**PGK1 (Phosphoglycerate kinase), Ovis aries**

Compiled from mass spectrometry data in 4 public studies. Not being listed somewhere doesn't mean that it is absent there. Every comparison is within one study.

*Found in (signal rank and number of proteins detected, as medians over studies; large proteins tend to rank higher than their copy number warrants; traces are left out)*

- lymphatic muscle cells [#38 of 770 (1 study)]
- liver [#120 of 4800 (1 study)]
- sperm [#310 of 580 (1 study)]

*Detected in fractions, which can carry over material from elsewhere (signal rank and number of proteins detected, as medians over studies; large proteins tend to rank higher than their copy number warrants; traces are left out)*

- amniotic epithelial cells, culture medium [#320 of 2400 (1 study)]
- amniotic epithelial cells, microvesicle-depleted culture medium [#320 of 2100 (1 study)]